plgrkt Plasminogen receptor (KT), Danio rerio

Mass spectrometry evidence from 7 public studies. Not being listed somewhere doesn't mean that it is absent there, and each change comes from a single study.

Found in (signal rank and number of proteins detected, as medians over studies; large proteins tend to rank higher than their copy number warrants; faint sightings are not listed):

larval trunk | #1200 of 5700 (1 study)
embryo | #1000 of 3800 (1 study)
liver | #1300 of 5200 (1 study)
PAC2 cells | #1900 of 6400 (1 study)
sperm | #1700 of 4700 (1 study)
ventricle | #2200 of 5000 (1 study)
atrium | #2300 of 5300 (1 study)

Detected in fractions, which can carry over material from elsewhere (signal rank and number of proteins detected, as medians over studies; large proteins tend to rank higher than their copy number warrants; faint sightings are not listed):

skeletal muscle, mitochondria | #280 of 1100 (1 study)